**Caenorhabditis elegans icln-1 (ICLN (ICLn) ion channel homolog)**

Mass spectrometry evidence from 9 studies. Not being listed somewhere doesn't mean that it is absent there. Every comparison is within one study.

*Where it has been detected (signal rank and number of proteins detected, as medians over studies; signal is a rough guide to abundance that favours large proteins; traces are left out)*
- whole organism	rank 2100 of 4800 (2 studies, 2000 to 2200)
- gonad	rank 1800 of 2700 (1 study)
- whole body	rank 2500 of 5100 (4 studies, 1800 to 2700)
- whole animal	rank 2900 of 4300 (1 study)
- young adult	rank 3600 of 5400 (1 study)

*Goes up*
- day 5 vs day 1 of adulthood, wild type, in whole adult C. elegans worms: 1.9x (n=4)
- day 15 vs day 1 of adulthood, wild type, in whole adult C. elegans worms: 3.1x (n=4)